# Rps7, Small ribosomal subunit protein eS7 in Rattus norvegicus

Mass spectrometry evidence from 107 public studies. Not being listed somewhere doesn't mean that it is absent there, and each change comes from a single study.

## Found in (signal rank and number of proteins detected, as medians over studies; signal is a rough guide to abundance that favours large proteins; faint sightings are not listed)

periodontal ligament [rank 19 of 190 (1 study)]
INS-1 cells [rank 100 of 5000 (1 study)]
RCS cells [rank 87 of 3400 (1 study)]
bone marrow mesenchymal stromal cells [rank 140 of 7300 (1 study)]
NR8383 cells [rank 160 of 6000 (1 study)]
cultured neuronal cells [rank 170 of 6300 (1 study)]
submandibular gland [rank 140 of 4700 (1 study)]
atrial cardiomyocytes [rank 160 of 4400 (1 study)]
heart primordium [rank 230 of 7200 (1 study)]
ovary [rank 170 of 2400 (1 study)]
primitive heart tube [rank 300 of 7100 (1 study)]
prostate [rank 230 of 3900 (1 study)]
R28 cells [rank 250 of 4200 (1 study)]
glomerulus [rank 370 of 6200 (1 study)]
INS-1 832/13 cells [rank 270 of 3200 (1 study)]
medial prefrontal cortex [rank 340 of 4500 (1 study)]
INS-1E cells [rank 420 of 6300 (2 studies, 210 to 620)]
cardiac fibroblasts [rank 280 of 2800 (1 study)]
thymus [rank 350 of 3800 (1 study)]
kidney tubules [rank 440 of 5900 (1 study)]
spleen [rank 300 of 2600 (1 study)]
lung [rank 420 of 5100 (3 studies, 200 to 420)]
cardiomyocytes [rank 360 of 3500 (4 studies, 200 to 1100)]
PC12 cells [rank 370 of 3600 (3 studies, 260 to 570)]
astrocytes [rank 290 of 2200 (2 studies, 140 to 440)]
liver [rank 350 of 3300 (12 studies, middle half 290 to 380)]
blood [rank 230 of 1400 (1 study)]
heart ventricle [rank 290 of 2100 (1 study)]
spinal dorsal horn [rank 270 of 1700 (1 study)]
testis [rank 380 of 3000 (4 studies, 340 to 410)]
cerebral cortex [rank 440 of 3900 (1 study)]
primary hepatocytes [rank 340 of 2200 (1 study)]
visual cortex [rank 330 of 1900 (1 study)]
kidney [rank 530 of 4000 (6 studies, 440 to 800)]
nucleus accumbens [rank 650 of 5900 (2 studies, 400 to 900)]
skeletal muscle [rank 430 of 2600 (2 studies, 420 to 450)]
cochlea [rank 390 of 2000 (1 study)]
oligodendrocyte precursor cells [rank 520 of 3400 (1 study)]
cardiomyocyte-neuron co-culture [rank 440 of 2500 (1 study)]
cortical neurons [rank 510 of 3300 (2 studies, 440 to 590)]
liver microtissues [rank 270 of 880 (1 study)]
ependymal cells [rank 310 of 1100 (1 study)]
tendon [rank 140 of 220 (1 study)]
C6 cells [rank 320 of 1100 (2 studies, 150 to 490)]
muscle [rank 460 of 1400 (1 study)]
spinal cord [rank 920 of 5500 (4 studies, 740 to 1600)]
cerebellum molecular layer [rank 940 of 5100 (1 study)]
brain [rank 740 of 3000 (8 studies, middle half 600 to 840)]
colon [rank 600 of 1800 (1 study)]
lateral septum [rank 870 of 3800 (1 study)]
neurointermediate lobe of pituitary [rank 1300 of 7800 (1 study)]
hippocampus [rank 960 of 4200 (10 studies, middle half 860 to 1000)]
plantaris muscle [rank 500 of 1100 (1 study)]
neocortex [rank 940 of 3300 (1 study)]
cerebellar white matter [rank 1200 of 4900 (1 study)]
Sertoli cells [rank 1100 of 4400 (1 study)]
trigeminal ganglion [rank 1200 of 4800 (1 study)]
frontal cortex [rank 1300 of 5800 (2 studies, 1300 to 1400)]
spermatids [rank 1100 of 4200 (1 study)]
heart [rank 830 of 2100 (13 studies, middle half 560 to 1200)]
medial amygdala [rank 1300 of 4500 (1 study)]
spermatocytes [rank 1300 of 4300 (1 study)]
right ventricle [rank 630 of 1000 (1 study)]
heart left ventricle [rank 1300 of 3300 (4 studies, 680 to 2200)]

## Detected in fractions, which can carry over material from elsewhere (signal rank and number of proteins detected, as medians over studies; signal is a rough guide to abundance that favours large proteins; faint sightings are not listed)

INS-1E cells, membranes [rank 190 of 9300 (1 study)]
INS-1E cells, nucleus [rank 210 of 9300 (1 study)]
spermatids, manchette [rank 140 of 1700 (1 study)]
INS-1E cells, cytoplasm [rank 440 of 6800 (1 study)]
brain, synaptic vesicles [rank 340 of 3200 (1 study)]
liver, microsomes [rank 460 of 5400 (1 study)]
hippocampus, synaptosomes [rank 440 of 2100 (1 study)]
hippocampus, synaptoneurosomes [rank 640 of 3800 (1 study)]
right ventricle, mitochondria [rank 520 of 2500 (1 study)]
cultured neuronal cells, culture medium [rank 610 of 2900 (1 study)]
PC12 cells, culture medium [rank 560 of 1900 (1 study)]
L6 myoblasts, membranes [rank 1100 of 6200 (1 study)]

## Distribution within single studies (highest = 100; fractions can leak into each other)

liver 100, spleen 63, testis 51, kidney 49, down to brain 31
liver 100, testis 69, kidney 62, brain 41
fractions of INS-1E cells: nucleus 100, membranes 63, whole 52, cytoplasm 36

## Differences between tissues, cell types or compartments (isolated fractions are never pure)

Rattus norvegicus; brain vs liver: 2.4× lower (n=3)
Rattus norvegicus; cardiac fibroblasts vs cardiomyocytes: 1.5× lower (n=3)
Rattus norvegicus INS-1E cells; cytoplasm vs total lysate: 1.9× lower (n=3)
Rattus norvegicus INS-1E cells; nucleus vs total lysate: 1.8× higher (n=3)
Rattus norvegicus; kidney vs liver: 1.7× lower (n=3)
Rattus norvegicus; liver vs brain: 2.9× higher (n=8, technical repeats)
Rattus norvegicus; skeletal muscle vs liver, both fresh frozen: 3× lower (n=4)
Rattus norvegicus; testis vs liver, both fresh frozen: 1.8× lower (n=4)